## Rattus norvegicus Dcps (m7GpppX diphosphatase)

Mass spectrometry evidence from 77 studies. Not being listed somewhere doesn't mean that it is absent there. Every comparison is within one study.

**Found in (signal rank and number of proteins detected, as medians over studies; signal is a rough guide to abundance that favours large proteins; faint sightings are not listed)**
• INS-1E cells; #760 of 6300 (2 studies, 680 to 840)
• neurointermediate lobe of pituitary; #1000 of 7400 (2 studies, 940 to 1100)
• cerebellum molecular layer; #1100 of 5100 (1 study)
• PC12 cells; #990 of 3600 (3 studies, 390 to 1600)
• cultured neuronal cells; #1300 of 6300 (1 study)
• retina; #450 of 690 (1 study)
• cochlea; #790 of 2000 (1 study)
• right atrium; #1400 of 5700 (1 study)
• Sertoli cells; #1200 of 4400 (1 study)
• ovary; #920 of 2400 (1 study)
• INS-1 832/13 cells; #1100 of 3200 (1 study)
• left atrium; #1400 of 5600 (1 study)
• right ventricle; #1500 of 5300 (1 study)
• left ventricle; #1500 of 5400 (1 study)
• lung; #1500 of 5100 (3 studies, 1300 to 2400)
• oligodendrocyte precursor cells; #1200 of 3400 (1 study)
• cardiomyocytes; #1300 of 3500 (4 studies, 920 to 2000)
• spleen; #1200 of 2600 (1 study)
• frontal cortex; #1900 of 5800 (2 studies, 1500 to 2200)
• spermatids; #1600 of 4200 (1 study)
• cerebellar white matter; #1700 of 4900 (1 study)
• thymus; #1500 of 3800 (1 study)
• astrocytes; #1500 of 3700 (1 study)
• cardiac fibroblasts; #1400 of 2800 (1 study)
• heart left ventricle; #1500 of 3300 (3 studies, 1300 to 2000)
• RCS cells; #1500 of 3400 (1 study)
• lateral septum; #1700 of 3800 (1 study)
• spermatocytes; #1800 of 4300 (1 study)
• cardiomyocyte-neuron co-culture; #1400 of 2500 (1 study)
• spinal cord; #2000 of 4900 (3 studies, 930 to 2100)
• heart ventricle; #1300 of 2100 (1 study)
• submandibular gland; #1900 of 4700 (1 study)
• colon; #1200 of 1800 (1 study)
• INS-1 cells; #2100 of 5000 (1 study)
• kidney; #2400 of 6200 (4 studies, 1700 to 3400)
• cortical neurons; #1800 of 3300 (2 studies, 1000 to 2600)
• heart primordium; #2700 of 7200 (1 study)
• brain; #1900 of 3300 (5 studies, 1700 to 2100)
• hippocampus; #2400 of 5200 (6 studies, 1600 to 3200)
• R28 cells; #2200 of 4200 (1 study)
• prostate; #2100 of 3900 (1 study)
• liver; #2200 of 3900 (6 studies, 1500 to 2500)
• testis; #1900 of 2900 (3 studies, 1800 to 3000)
• heart; #2400 of 4200 (9 studies, middle half 1400 to 2600)
• primitive heart tube; #3100 of 7100 (1 study)
• trigeminal ganglion; #2600 of 4800 (1 study)
• NR8383 cells; #3000 of 6000 (1 study)
• cerebral cortex; #2500 of 3900 (1 study)
• nucleus accumbens; #3200 of 5900 (2 studies, 2400 to 4100)
• medial prefrontal cortex; #2800 of 4500 (1 study)
• kidney tubules; #3300 of 5900 (1 study)
• glomerulus; #3500 of 6200 (1 study)
• atrial cardiomyocytes; #3000 of 4400 (1 study)
• bone marrow mesenchymal stromal cells; #5000 of 7300 (1 study)

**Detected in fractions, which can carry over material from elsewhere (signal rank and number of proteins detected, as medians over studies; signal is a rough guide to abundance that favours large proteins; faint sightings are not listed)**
• INS-1E cells, cytoplasm; #490 of 6800 (1 study)
• PC12 cells, culture medium; #530 of 1900 (1 study)

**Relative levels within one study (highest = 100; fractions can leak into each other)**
• fractions of INS-1E cells: cytoplasm 100, whole 43, nucleus 1, membranes 1

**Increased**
• membrane-enriched fraction of rat L6 myoblast cell line differentiated into myotubes | 7-day myotubes vs undifferentiated myoblasts | 1.7-fold (n=3)
• rat RCS chondrosarcoma cells | Torin1 vs untreated, Tex264 knockout | 1.5-fold (n=4)

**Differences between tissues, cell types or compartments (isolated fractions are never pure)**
• Rattus norvegicus | cardiac fibroblasts vs cardiomyocytes | 1.7-fold lower (n=3)
• Rattus norvegicus INS-1E cells | cytoplasm vs total lysate | 1.8-fold higher (n=3)
• Rattus norvegicus INS-1E cells | membrane fraction vs total lysate | 44-fold lower (n=3)
• Rattus norvegicus INS-1E cells | nucleus vs total lysate | 31-fold lower (n=3)
• Rattus norvegicus | lung vs kidney | 1.7-fold higher (n=4)